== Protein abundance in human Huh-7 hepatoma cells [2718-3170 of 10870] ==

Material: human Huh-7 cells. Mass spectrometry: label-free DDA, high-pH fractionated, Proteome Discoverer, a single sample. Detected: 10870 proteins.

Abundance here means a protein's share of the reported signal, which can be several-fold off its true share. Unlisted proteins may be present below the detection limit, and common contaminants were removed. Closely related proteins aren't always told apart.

Thiol S-methyltransferase TMT1A (TMT1A): 48 ppm; Zinc finger CCCH-type antiviral protein 1-like (ZC3HAV1L): 48 ppm; COP9 signalosome complex subunit 7a (COPS7A): 48 ppm; Serine/threonine-protein kinase Nek9 (NEK9): 48 ppm; Large ribosomal subunit protein mL64 (GADD45GIP1): 48 ppm; Thioredoxin domain-containing protein 12 (TXNDC12): 48 ppm; Collagen alpha-3(VI) chain (COL6A3): 48 ppm; Neuronal cell adhesion molecule (NRCAM): 48 ppm; Protein TASOR 2 (TASOR2): 47 ppm; Moesin (MSN): 47 ppm; Nuclear receptor coactivator 4 (NCOA4): 47 ppm; Thrombospondin-1 (THBS1): 47 ppm; Recombining binding protein suppressor of hairless (RBPJ): 47 ppm; TATA-binding protein-associated factor 2N (TAF15): 47 ppm; [F-actin]-monooxygenase MICAL2 (MICAL2): 47 ppm; Tumor necrosis factor receptor superfamily member 21 (TNFRSF21): 47 ppm; Ribosome biogenesis protein NSA2 homolog (NSA2): 47 ppm; Guanine nucleotide-binding protein G(i) subunit alpha-3 (GNAI3): 47 ppm; NADH dehydrogenase [ubiquinone] 1 alpha subcomplex subunit 12 (NDUFA12): 47 ppm; DNA topoisomerase 3-beta-1 (TOP3B): 47 ppm; Muskelin (MKLN1): 47 ppm; Transcription initiation factor TFIID subunit 6 (TAF6): 47 ppm.
Small ribosomal subunit protein mS27 (MRPS27): 47 ppm; Zinc finger FYVE domain-containing protein 16 (ZFYVE16): 47 ppm; Unconventional myosin-Id (MYO1D): 47 ppm; Rho-related GTP-binding protein RhoC (RHOC): 47 ppm; Haloacid dehalogenase-like hydrolase domain-containing protein 3 (HDHD3): 47 ppm; Methyl-CpG-binding domain protein 3 (MBD3): 47 ppm; Fragile X messenger ribonucleoprotein 1 (FMR1): 47 ppm; Vitamin K epoxide reductase complex subunit 1 (VKORC1): 47 ppm; Polycomb protein SUZ12 (SUZ12): 47 ppm; Protein HEXIM1 (HEXIM1): 47 ppm; WD repeat-containing protein 46 (WDR46): 47 ppm; Dynein light chain roadblock-type 1 (DYNLRB1): 47 ppm; Zinc finger CCCH domain-containing protein 18 (ZC3H18): 47 ppm; Carbohydrate sulfotransferase 13 (CHST13): 47 ppm; YTH domain-containing family protein 2 (YTHDF2): 47 ppm; Leucine-rich repeat and WD repeat-containing protein 1 (LRWD1): 47 ppm; Golgin subfamily A member 5 (GOLGA5): 46 ppm; Beta-catenin-like protein 1 (CTNNBL1): 46 ppm; RNA-binding protein 6 (RBM6): 46 ppm; H/ACA ribonucleoprotein complex subunit 2 (NHP2): 46 ppm; Striatin (STRN): 46 ppm; Putative protein-lysine deacylase ABHD14B (ABHD14B): 46 ppm.
Palmdelphin (PALMD): 46 ppm; Regulator of nonsense transcripts 2 (UPF2): 46 ppm; HAUS augmin-like complex subunit 6 (HAUS6): 46 ppm; BAG family molecular chaperone regulator 5 (BAG5): 46 ppm; SRSF protein kinase 1 (SRPK1): 46 ppm; HAUS augmin-like complex subunit 7 (HAUS7): 46 ppm; Zinc finger protein-like 1 (ZFPL1): 46 ppm; Protein CLEC16A (CLEC16A): 46 ppm; Bromodomain-containing protein 1 (BRD1): 46 ppm; ATP-dependent RNA helicase DDX50 (DDX50): 46 ppm; Elongator complex protein 2 (ELP2): 46 ppm; Hydroxyacylglutathione hydrolase, mitochondrial (HAGH): 46 ppm; Cofilin-2 (CFL2): 46 ppm; Jupiter microtubule associated homolog 2 (JPT2): 46 ppm; Neutral amino acid transporter B(0) (SLC1A5): 46 ppm; Mitochondrial import inner membrane translocase subunit Tim13 (TIMM13): 46 ppm; Actin-related protein 10 (ACTR10): 46 ppm; Matrix remodeling-associated protein 8 (MXRA8): 46 ppm; CD2 antigen cytoplasmic tail-binding protein 2 (CD2BP2): 46 ppm; Lethal(2) giant larvae protein homolog 1 (LLGL1): 46 ppm; GTP-binding protein 1 (GTPBP1): 46 ppm; Small ribosomal subunit protein uS2m (MRPS2): 46 ppm.
MOB kinase activator 1B (MOB1B): 46 ppm; Oligoribonuclease, mitochondrial (REXO2): 46 ppm; V-type proton ATPase subunit D (ATP6V1D): 46 ppm; U3 small nucleolar ribonucleoprotein protein IMP4 (IMP4): 46 ppm; GPI-anchor transamidase component PIGT (PIGT): 46 ppm; SUN domain-containing protein 2 (SUN2): 46 ppm; ATP-dependent DNA/RNA helicase DHX36 (DHX36): 46 ppm; Aldo-keto reductase family 1 member B10 (AKR1B10): 46 ppm; Serine/threonine-protein kinase MARK2 (MARK2): 46 ppm; SRSF protein kinase 2 (SRPK2): 46 ppm; Ribosomal RNA-processing protein 8 (RRP8): 46 ppm; Intermembrane lipid transfer protein VPS13A (VPS13A): 46 ppm; E3 ubiquitin-protein ligase HERC2 (HERC2): 46 ppm; Serine/threonine-protein phosphatase 6 catalytic subunit (PPP6C): 46 ppm; Band 4.1-like protein 5 (EPB41L5): 46 ppm; Rapamycin-insensitive companion of mTOR (RICTOR): 45 ppm; Histone-lysine N-methyltransferase NSD2 (NSD2): 45 ppm; Neutral amino acid transporter A (SLC1A4): 45 ppm; PIH1 domain-containing protein 1 (PIH1D1): 45 ppm; Sideroflexin-3 (SFXN3): 45 ppm; Zinc finger CCCH domain-containing protein 7A (ZC3H7A): 45 ppm; E3 ubiquitin-protein ligase MYCBP2 (MYCBP2): 45 ppm.
Synaptojanin-2 (SYNJ2): 45 ppm; Protein FAM151A (FAM151A): 45 ppm; Protein O-GlcNAcase (OGA): 45 ppm; Sphingosine-1-phosphate lyase 1 (SGPL1): 45 ppm; Stromal membrane-associated protein 1 (SMAP1): 45 ppm; Vacuolar protein sorting-associated protein 16 homolog (VPS16): 45 ppm; Nonsense-mediated mRNA decay factor SMG8 (SMG8): 45 ppm; Glutathione hydrolase 1 proenzyme (GGT1): 45 ppm; Coiled-coil domain-containing protein 134 (CCDC134): 45 ppm; Serine/threonine-protein phosphatase 6 regulatory ankyrin repeat subunit A (ANKRD28): 45 ppm; Golgi phosphoprotein 3 (GOLPH3): 45 ppm; Unconventional myosin-IXa (MYO9A): 45 ppm; Putative ATP-dependent RNA helicase DHX57 (DHX57): 45 ppm; Programmed cell death protein 5 (PDCD5): 45 ppm; Activating signal cointegrator 1 (TRIP4): 45 ppm; Lariat debranching enzyme (DBR1): 45 ppm; BUB3-interacting and GLEBS motif-containing protein ZNF207 (ZNF207): 45 ppm; Ceramide transfer protein (CERT1): 45 ppm; Bifunctional arginine demethylase and lysyl-hydroxylase JMJD6 (JMJD6): 45 ppm; Helicase-like transcription factor (HLTF): 45 ppm; Transcription factor p65 (RELA): 45 ppm; Protein mono-ADP-ribosyltransferase PARP4 (PARP4): 45 ppm.
WD repeat-containing protein 48 (WDR48): 45 ppm; UV excision repair protein RAD23 homolog A (RAD23A): 45 ppm; Phosphatidylcholine transfer protein (PCTP): 45 ppm; Large ribosomal subunit protein uL1m (MRPL1): 45 ppm; CD44 antigen (CD44): 45 ppm; Thioredoxin domain-containing protein 9 (TXNDC9): 45 ppm; Actin-binding protein WASF2 (WASF2): 45 ppm; Proton-coupled zinc antiporter SLC30A9, mitochondrial (SLC30A9): 45 ppm; Anaphase-promoting complex subunit 2 (ANAPC2): 45 ppm; tRNA (uracil-5-)-methyltransferase homolog A (TRMT2A): 45 ppm; Leucine-rich repeat-containing protein 57 (LRRC57): 45 ppm; RNA N(6)-adenosine-methyltransferase METTL16 (METTL16): 45 ppm; Nexilin (NEXN): 45 ppm; Protein Wiz (WIZ): 44 ppm; Histidine--tRNA ligase, mitochondrial (HARS2): 44 ppm; Sulfide:quinone oxidoreductase, mitochondrial (SQOR): 44 ppm; Egl nine homolog 1 (EGLN1): 44 ppm; Formin-binding protein 1 (FNBP1): 44 ppm; SEC14-like protein 1 (SEC14L1): 44 ppm; Regulator of nonsense transcripts 3A (UPF3A): 44 ppm; Gamma-tubulin complex component 3 (TUBGCP3): 44 ppm; Transformer-2 protein homolog alpha (TRA2A): 44 ppm.
RING-type E3 ubiquitin-protein ligase PPIL2 (PPIL2): 44 ppm; Acid ceramidase (ASAH1): 44 ppm; GA-binding protein alpha chain (GABPA): 44 ppm; Cytochrome c oxidase subunit 6B1 (COX6B1): 44 ppm; Polyglutamine-binding protein 1 (PQBP1): 44 ppm; Methionine synthase (MTR): 44 ppm; Leucine-rich repeat-containing protein 41 (LRRC41): 44 ppm; Abl interactor 1 (ABI1): 44 ppm; Isocitrate dehydrogenase [NAD] subunit gamma, mitochondrial (IDH3G): 44 ppm; Surfeit locus protein 6 (SURF6): 44 ppm; Thiol S-methyltransferase TMT1B (TMT1B): 44 ppm; Pleckstrin homology-like domain family B member 1 (PHLDB1): 44 ppm; 28S rRNA (cytosine-C(5))-methyltransferase (NSUN5): 44 ppm; MORF4 family associated protein 1 like 2 (MRFAP1L2): 44 ppm; U3 small nucleolar RNA-associated protein 4 homolog (UTP4): 44 ppm; DnaJ homolog subfamily B member 4 (DNAJB4): 44 ppm; Cleavage stimulation factor subunit 2 (CSTF2): 44 ppm; Adenosine 3'-phospho 5'-phosphosulfate transporter 1 (SLC35B2): 44 ppm; Pachytene checkpoint protein 2 homolog (TRIP13): 44 ppm; AP-3 complex subunit sigma-1 (AP3S1): 44 ppm; NADH dehydrogenase [ubiquinone] iron-sulfur protein 8, mitochondrial (NDUFS8): 43 ppm; Ubiquitin-like protein ISG15 (ISG15): 43 ppm.
Asialoglycoprotein receptor 2 (ASGR2): 43 ppm; Zinc finger protein ubi-d4 (DPF2): 43 ppm; Large ribosomal subunit protein mL62 (MRPL58): 43 ppm; COP9 signalosome complex subunit 7b (COPS7B): 43 ppm; Ras-related protein Rab-33B (RAB33B): 43 ppm; Persulfide dioxygenase ETHE1, mitochondrial (ETHE1): 43 ppm; Thymocyte nuclear protein 1 (THYN1): 43 ppm; Cytochrome b-c1 complex subunit 8 (UQCRQ): 43 ppm; Cytochrome b-245 light chain (CYBA): 43 ppm; Arginyl-tRNA--protein transferase 1 (ATE1): 43 ppm; Ubiquitin-like protein 4A (UBL4A): 43 ppm; Acyl-coenzyme A thioesterase 13 (ACOT13): 43 ppm; Basement membrane-specific heparan sulfate proteoglycan core protein (HSPG2): 43 ppm; Mitochondrial intermediate peptidase (MIPEP): 43 ppm; Flavin reductase (NADPH) (BLVRB): 43 ppm; Oxysterol-binding protein-related protein 11 (OSBPL11): 43 ppm; Protein FAM136A (FAM136A): 43 ppm; Bromodomain-containing protein 3 (BRD3): 43 ppm; Glutaredoxin-related protein 5, mitochondrial (GLRX5): 43 ppm; UBX domain-containing protein 7 (UBXN7): 43 ppm; Protein NipSnap homolog 2 (NIPSNAP2): 43 ppm; Exocyst complex component 2 (EXOC2): 43 ppm.
GPI-anchor transamidase component PIGS (PIGS): 43 ppm; DNA replication complex GINS protein SLD5 (GINS4): 43 ppm; Tensin-1 (TNS1): 43 ppm; 26S proteasome non-ATPase regulatory subunit 9 (PSMD9): 43 ppm; U3 small nucleolar RNA-interacting protein 2 (RRP9): 43 ppm; Quinone oxidoreductase PIG3 (TP53I3): 43 ppm; ADP-ribosylation factor-binding protein GGA1 (GGA1): 43 ppm; Mediator of RNA polymerase II transcription subunit 15 (MED15): 43 ppm; Replication protein A 14 kDa subunit (RPA3): 43 ppm; Superkiller complex protein 2 (SKIC2): 43 ppm; 5-hydroxymethyl-dUMP N-hydrolase (DNPH1): 43 ppm; Mitochondrial import receptor subunit TOM6 homolog (TOMM6): 43 ppm; COMM domain-containing protein 3 (COMMD3): 43 ppm; Golgi-resident adenosine 3',5'-bisphosphate 3'-phosphatase (BPNT2): 43 ppm; Creatine kinase U-type, mitochondrial (CKMT1A): 43 ppm; Histone-lysine N-methyltransferase EHMT2 (EHMT2): 43 ppm; c-Myc-binding protein (MYCBP): 43 ppm; CYFIP-related Rac1 interactor B (CYRIB): 43 ppm; E3 ubiquitin-protein ligase LRSAM1 (LRSAM1): 43 ppm; CDK5 regulatory subunit-associated protein 2 (CDK5RAP2): 43 ppm; Endophilin-B1 (SH3GLB1): 43 ppm; Ribosomal protein uL30-like (RPL7L1): 43 ppm.
DCN1-like protein 1 (DCUN1D1): 43 ppm; Rho-related GTP-binding protein RhoG (RHOG): 43 ppm; Mitochondrial carnitine/acylcarnitine carrier protein (SLC25A20): 43 ppm; Protein mono-ADP-ribosyltransferase PARP12 (PARP12): 43 ppm; Rab11 family-interacting protein 1 (RAB11FIP1): 43 ppm; Reticulocalbin-2 (RCN2): 43 ppm; Serine/threonine-protein phosphatase 4 catalytic subunit (PPP4C): 43 ppm; Vacuolar protein sorting-associated protein 11 homolog (VPS11): 43 ppm; E3 ubiquitin-protein ligase CHIP (STUB1): 43 ppm; Anoctamin-6 (ANO6): 43 ppm; Vacuolar protein sorting-associated protein 4B (VPS4B): 42 ppm; Protein phosphatase Slingshot homolog 3 (SSH3): 42 ppm; LIM domain-containing protein ajuba (AJUBA): 42 ppm; Large ribosomal subunit protein mL43 (MRPL43): 42 ppm; Phosphomevalonate kinase (PMVK): 42 ppm; SH3 domain-binding protein 4 (SH3BP4): 42 ppm; Vacuolar protein sorting-associated protein 28 homolog (VPS28): 42 ppm; Guanine deaminase (GDA): 42 ppm; Zinc finger CCHC domain-containing protein 8 (ZCCHC8): 42 ppm; Sorting nexin-27 (SNX27): 42 ppm; Deoxynucleoside triphosphate triphosphohydrolase SAMHD1 (SAMHD1): 42 ppm; E3 ubiquitin-protein ligase HECTD3 (HECTD3): 42 ppm.
Transmembrane protein 209 (TMEM209): 42 ppm; Coiled-coil domain-containing protein 25 (CCDC25): 42 ppm; Serine/threonine-protein kinase PAK 1 (PAK1): 42 ppm; Ubiquilin-2 (UBQLN2): 42 ppm; Origin recognition complex subunit 2 (ORC2): 42 ppm; PCI domain-containing protein 2 (PCID2): 42 ppm; tRNA-dihydrouridine(20) synthase [NAD(P)+]-like (DUS2): 42 ppm; Outer kinetochore KNL1 complex subunit ZWINT (ZWINT): 42 ppm; FERM, ARHGEF and pleckstrin domain-containing protein 1 (FARP1): 42 ppm; Cold-inducible RNA-binding protein (CIRBP): 42 ppm; VIP36-like protein (LMAN2L): 42 ppm; Zinc finger protein 512 (ZNF512): 42 ppm; CWF19-like protein 1 (CWF19L1): 42 ppm; Zinc finger CCCH domain-containing protein 13 (ZC3H13): 42 ppm; Ras-related protein Rap-1A (RAP1A): 42 ppm; Protein SPT2 homolog (SPTY2D1): 42 ppm; WD repeat-containing protein 91 (WDR91): 42 ppm; SWI/SNF-related matrix-associated actin-dependent regulator of chromatin subfamily D member 2 (SMARCD2): 42 ppm; DDB1- and CUL4-associated factor 13 (DCAF13): 42 ppm; Nuclear ubiquitous casein and cyclin-dependent kinase substrate 1 (NUCKS1): 42 ppm; Protein MIX23 (MIX23): 42 ppm; CD109 antigen (CD109): 42 ppm.
Histone chaperone ASF1B (ASF1B): 42 ppm; Prenylated Rab acceptor protein 1 (RABAC1): 42 ppm; Beta-actin-like protein 2 (ACTBL2): 42 ppm; Serine/threonine-protein phosphatase 4 regulatory subunit 3A (PPP4R3A): 42 ppm; Adhesion G protein-coupled receptor E5 (ADGRE5): 42 ppm; Lipoamide acyltransferase component of branched-chain alpha-keto acid dehydrogenase complex, mitochondrial (DBT): 42 ppm; Ubiquitin-conjugating enzyme E2 T (UBE2T): 42 ppm; NADH dehydrogenase [ubiquinone] 1 alpha subcomplex assembly factor 4 (NDUFAF4): 42 ppm; Histone-lysine N-methyltransferase SETD2 (SETD2): 42 ppm; Uncharacterized protein KIAA2013 (KIAA2013): 42 ppm; Alpha-1,3/1,6-mannosyltransferase ALG2 (ALG2): 42 ppm; Peptidyl-prolyl cis-trans isomerase H (PPIH): 42 ppm; Vesicle transport protein USE1 (USE1): 42 ppm; Choline dehydrogenase, mitochondrial (CHDH): 41 ppm; SR-related and CTD-associated factor 4 (SCAF4): 41 ppm; Protein misato homolog 1 (MSTO1): 41 ppm; U3 small nucleolar RNA-associated protein 25 homolog (UTP25): 41 ppm; Large ribosomal subunit protein uL16m (MRPL16): 41 ppm; Large ribosomal subunit protein mL50 (MRPL50): 41 ppm; Arf-GAP with coiled-coil, ANK repeat and PH domain-containing protein 2 (ACAP2): 41 ppm; Sorting nexin-8 (SNX8): 41 ppm; Ephrin type-B receptor 4 (EPHB4): 41 ppm.
Vacuolar protein sorting-associated protein 45 (VPS45): 41 ppm; Phospholipase B-like 1 (PLBD1): 41 ppm; Sarcolemmal membrane-associated protein (SLMAP): 41 ppm; Histone-lysine N-methyltransferase 2D (KMT2D): 41 ppm; Nuclear cap-binding protein subunit 3 (NCBP3): 41 ppm; NFU1 iron-sulfur cluster scaffold homolog, mitochondrial (NFU1): 41 ppm; DDB1- and CUL4-associated factor 7 (DCAF7): 41 ppm; Phosducin-like protein 3 (PDCL3): 41 ppm; DmX-like protein 1 (DMXL1): 41 ppm; Peroxisomal 2,4-dienoyl-CoA reductase [(3E)-enoyl-CoA-producing] (DECR2): 41 ppm; Aurora kinase B (AURKB): 41 ppm; NudC domain-containing protein 3 (NUDCD3): 41 ppm; COP9 signalosome complex subunit 8 (COPS8): 41 ppm; Inositol polyphosphate 5-phosphatase OCRL (OCRL): 41 ppm; Protein SCO1 homolog, mitochondrial (SCO1): 41 ppm; Rho GDP-dissociation inhibitor 2 (ARHGDIB): 41 ppm; Probable bifunctional dTTP/UTP pyrophosphatase/methyltransferase protein (ASMTL): 41 ppm; Coiled-coil domain-containing protein 93 (CCDC93): 41 ppm; Histone H1.10 (H1-10): 41 ppm; Large ribosomal subunit protein uL2m (MRPL2): 41 ppm; DNA polymerase alpha catalytic subunit (POLA1): 41 ppm; Caspase-8 (CASP8): 41 ppm.
FAST kinase domain-containing protein 5, mitochondrial (FASTKD5): 41 ppm; Ubiquitin-protein ligase E3A (UBE3A): 41 ppm; E3 ubiquitin-protein ligase TRIM32 (TRIM32): 40 ppm; Ubiquitin thioesterase otulin (OTULIN): 40 ppm; Probable E3 ubiquitin-protein ligase HERC4 (HERC4): 40 ppm; Small ribosomal subunit protein mS25 (MRPS25): 40 ppm; Protein PML (PML): 40 ppm; Complement C3 (C3): 40 ppm; Poly(A)-specific ribonuclease PARN (PARN): 40 ppm; BRO1 domain-containing protein BROX (BROX): 40 ppm; Nucleolar protein 16 (NOP16): 40 ppm; Cytosolic iron-sulfur assembly component 2B (CIAO2B): 40 ppm; Pyridoxine-5'-phosphate oxidase (PNPO): 40 ppm; Small ribosomal subunit protein uS14m (MRPS14): 40 ppm; Protein LZIC (LZIC): 40 ppm; Protein MEMO1 (MEMO1): 40 ppm; Arf-GAP with Rho-GAP domain, ANK repeat and PH domain-containing protein 1 (ARAP1): 40 ppm; 3'-5' exoribonuclease 1 (ERI1): 40 ppm; Membrane-associated guanylate kinase, WW and PDZ domain-containing protein 1 (MAGI1): 40 ppm; Zinc finger MYM-type protein 2 (ZMYM2): 40 ppm; Tether containing UBX domain for GLUT4 (ASPSCR1): 40 ppm; Cytosolic phospholipase A2 (PLA2G4A): 40 ppm.
DnaJ homolog subfamily B member 12 (DNAJB12): 40 ppm; Bifunctional methylenetetrahydrofolate dehydrogenase/cyclohydrolase, mitochondrial (MTHFD2): 40 ppm; Nonsense-mediated mRNA decay factor SMG9 (SMG9): 40 ppm; Propionyl-CoA carboxylase beta chain, mitochondrial (PCCB): 40 ppm; DNA excision repair protein ERCC-6-like (ERCC6L): 40 ppm; Rab-like protein 6 (RABL6): 40 ppm; REST corepressor 1 (RCOR1): 40 ppm; Tuberin (TSC2): 40 ppm; DNA-directed RNA polymerase III subunit RPC2 (POLR3B): 40 ppm; Pseudouridine-5'-phosphatase (PUDP): 40 ppm; SH3 domain-binding protein 1 (SH3BP1): 40 ppm; Phosphatidylinositol 3,4,5-trisphosphate 5-phosphatase 2 (INPPL1): 40 ppm; Ras-responsive element-binding protein 1 (RREB1): 40 ppm; Transcription initiation factor IIB (GTF2B): 40 ppm; Dual specificity mitogen-activated protein kinase kinase 4 (MAP2K4): 40 ppm; Nuclear pore complex protein Nup85 (NUP85): 40 ppm; Protein lin-7 homolog C (LIN7C): 40 ppm; Transportin-2 (TNPO2): 40 ppm; 3'-5' RNA helicase YTHDC2 (YTHDC2): 40 ppm; Nucleus accumbens-associated protein 1 (NACC1): 40 ppm; Beta-hexosaminidase subunit alpha (HEXA): 40 ppm; Soluble calcium-activated nucleotidase 1 (CANT1): 40 ppm.
Tonsoku-like protein (TONSL): 40 ppm; Histone-lysine N-methyltransferase SETDB1 (SETDB1): 40 ppm; Receptor tyrosine-protein kinase erbB-2 (ERBB2): 40 ppm; Kinase D-interacting substrate of 220 kDa (KIDINS220): 40 ppm; Metastasis-associated protein MTA1 (MTA1): 39 ppm; Core-binding factor subunit beta (CBFB): 39 ppm; MAX gene-associated protein (MGA): 39 ppm; Pentatricopeptide repeat-containing protein 1, mitochondrial (PTCD1): 39 ppm; RAB11-binding protein RELCH (RELCH): 39 ppm; Peroxisomal targeting signal 1 receptor (PEX5): 39 ppm; Cytochrome c oxidase subunit 7C, mitochondrial (COX7C): 39 ppm; DnaJ homolog subfamily C member 10 (DNAJC10): 39 ppm; Nuclear envelope pore membrane protein POM 121 (POM121): 39 ppm; CDGSH iron-sulfur domain-containing protein 1 (CISD1): 39 ppm; Chromobox protein homolog 1 (CBX1): 39 ppm; 28S rRNA (uridine-N(3))-methyltransferase (SPOUT1): 39 ppm; Mediator of RNA polymerase II transcription subunit 12 (MED12): 39 ppm; Porphobilinogen deaminase (HMBS): 39 ppm; Engulfment and cell motility protein 2 (ELMO2): 39 ppm; SH2 domain-containing protein 4A (SH2D4A): 39 ppm; Probable E3 ubiquitin-protein ligase HERC1 (HERC1): 39 ppm; Coiled-coil domain-containing protein 9 (CCDC9): 39 ppm.
Plasma protease C1 inhibitor (SERPING1): 39 ppm; Lipid droplet-regulating VLDL assembly factor AUP1 (AUP1): 39 ppm; Rho GTPase-activating protein 12 (ARHGAP12): 39 ppm; Retinoic acid-induced protein 1 (RAI1): 39 ppm; Elongation factor-like GTPase 1 (EFL1): 39 ppm; WW domain-containing transcription regulator protein 1 (WWTR1): 39 ppm; Deoxyuridine 5'-triphosphate nucleotidohydrolase, mitochondrial (DUT): 39 ppm; NHS-like protein 1 (NHSL1): 39 ppm; Protein Jade-3 (JADE3): 39 ppm; NADH dehydrogenase [ubiquinone] 1 beta subcomplex subunit 9 (NDUFB9): 39 ppm; Protein-lysine N-methyltransferase SMYD4 (SMYD4): 39 ppm; Lysosomal alpha-mannosidase (MAN2B1): 39 ppm; NADH dehydrogenase [ubiquinone] 1 alpha subcomplex subunit 8 (NDUFA8): 39 ppm; Dual specificity protein kinase TTK (TTK): 39 ppm; Small ribosomal subunit protein uS5m (MRPS5): 39 ppm; MAP3K12-binding inhibitory protein 1 (MBIP): 39 ppm; Torsin-1A (TOR1A): 39 ppm; Actin, aortic smooth muscle (ACTA2): 39 ppm; Gamma-aminobutyric acid receptor-associated protein (GABARAP): 39 ppm; Centrosomal protein of 131 kDa (CEP131): 39 ppm; Protein O-mannosyl-transferase TMTC3 (TMTC3): 39 ppm; C-myc promoter-binding protein (DENND4A): 39 ppm.
Leucyl-cystinyl aminopeptidase (LNPEP): 38 ppm; THO complex subunit 7 (THOC7): 38 ppm; Mitochondrial potassium channel (CCDC51): 38 ppm; Protein deacetylase HDAC6 (HDAC6): 38 ppm; Syntaxin-18 (STX18): 38 ppm; KRR1 small subunit processome component homolog (KRR1): 38 ppm; Cyclin-dependent kinase 9 (CDK9): 38 ppm; CD320 antigen (CD320): 38 ppm; UDP-galactose translocator (SLC35A2): 38 ppm; Thiopurine S-methyltransferase (TPMT): 38 ppm; Propionyl-CoA carboxylase alpha chain, mitochondrial (PCCA): 38 ppm; Transcription factor 20 (TCF20): 38 ppm; Ubiquitin-conjugating enzyme E2 G2 (UBE2G2): 38 ppm; Mitogen-activated protein kinase kinase kinase 2 (MAP3K2): 38 ppm; Oxysterol-binding protein-related protein 8 (OSBPL8): 38 ppm; Retinoblastoma-associated protein (RB1): 38 ppm; Beta-galactoside alpha-2,6-sialyltransferase 1 (ST6GAL1): 38 ppm; Translation initiation factor eIF2B subunit epsilon (EIF2B5): 38 ppm; G patch domain-containing protein 4 (GPATCH4): 38 ppm; Importin subunit alpha-5 (KPNA1): 38 ppm; Ras-related protein Rab-34 (RAB34): 38 ppm; SWI/SNF-related matrix-associated actin-dependent regulator of chromatin subfamily B member 1 (SMARCB1): 38 ppm.
Protein O-glucosyltransferase 3 (POGLUT3): 38 ppm; NADH dehydrogenase [ubiquinone] 1 subunit C2 (NDUFC2): 38 ppm; Dynein light chain 2, cytoplasmic (DYNLL2): 38 ppm; Periplakin (PPL): 38 ppm; RNA-binding protein 4 (RBM4): 38 ppm; Endoplasmic reticulum membrane protein complex subunit 7 (EMC7): 38 ppm; Calcium-regulated heat-stable protein 1 (CARHSP1): 38 ppm; RNA demethylase ALKBH5 (ALKBH5): 38 ppm; mRNA export factor GLE1 (GLE1): 38 ppm; Golgi-associated plant pathogenesis-related protein 1 (GLIPR2): 38 ppm; E3 ubiquitin-protein ligase UBR2 (UBR2): 38 ppm; Nucleoporin Nup37 (NUP37): 38 ppm; Plasma membrane calcium-transporting ATPase 4 (ATP2B4): 38 ppm; Chromodomain-helicase-DNA-binding protein 1-like (CHD1L): 38 ppm; YTH domain-containing protein 1 (YTHDC1): 38 ppm; Interferon-induced, double-stranded RNA-activated protein kinase (EIF2AK2): 38 ppm; Tryptophan--tRNA ligase, mitochondrial (WARS2): 38 ppm; Bcl-2-like protein 1 (BCL2L1): 38 ppm; DNA primase small subunit (PRIM1): 38 ppm; Coiled-coil-helix-coiled-coil-helix domain-containing protein 2 (CHCHD2): 38 ppm; Histone-lysine N-methyltransferase EZH2 (EZH2): 38 ppm; Integrin alpha-3 (ITGA3): 38 ppm.
Protein disulfide-isomerase TMX3 (TMX3): 38 ppm; Serine/threonine-protein phosphatase 6 regulatory subunit 1 (PPP6R1): 37 ppm; H(+)/Cl(-) exchange transporter 7 (CLCN7): 37 ppm; Nuclear receptor-binding protein (NRBP1): 37 ppm; Trinucleotide repeat-containing gene 6B protein (TNRC6B): 37 ppm; Exportin-4 (XPO4): 37 ppm; Iron-sulfur cluster co-chaperone protein HscB (HSCB): 37 ppm; Ubiquitin domain-containing protein UBFD1 (UBFD1): 37 ppm; U6 snRNA-associated Sm-like protein LSm2 (LSM2): 37 ppm; Hyccin (HYCC1): 37 ppm; RAB7A-interacting MON1-CCZ1 complex subunit 1 (RIMOC1): 37 ppm; Nucleolar protein 10 (NOL10): 37 ppm; Ubiquitin-conjugating enzyme E2 H (UBE2H): 37 ppm; Regulatory-associated protein of mTOR (RPTOR): 37 ppm; RING finger protein 214 (RNF214): 37 ppm; Adenylate kinase isoenzyme 6 (AK6): 37 ppm; RNA polymerase-associated protein LEO1 (LEO1): 37 ppm; Inner centromere protein (INCENP): 37 ppm; Protein FAM83H (FAM83H): 37 ppm; Probable arginine--tRNA ligase, mitochondrial (RARS2): 37 ppm; Disheveled-associated activator of morphogenesis 1 (DAAM1): 37 ppm; Nischarin (NISCH): 37 ppm.
Chromosome transmission fidelity protein 18 homolog (CHTF18): 37 ppm; Phosphatidylinositol 4-kinase alpha (PI4KA): 37 ppm; Non-receptor tyrosine-protein kinase TYK2 (TYK2): 37 ppm; Structural maintenance of chromosomes protein 6 (SMC6): 37 ppm; Methylglutaconyl-CoA hydratase, mitochondrial (AUH): 37 ppm; Syntaxin-binding protein 5 (STXBP5): 37 ppm; WD repeat-containing protein 55 (WDR55): 37 ppm; Nucleolar protein 9 (NOP9): 37 ppm; Beta-klotho (KLB): 37 ppm; Leucine zipper transcription factor-like protein 1 (LZTFL1): 37 ppm; Threonine--tRNA ligase, mitochondrial (TARS2): 37 ppm; Ribosomal oxygenase 2 (RIOX2): 37 ppm; Glycine cleavage system H protein, mitochondrial (GCSH): 37 ppm.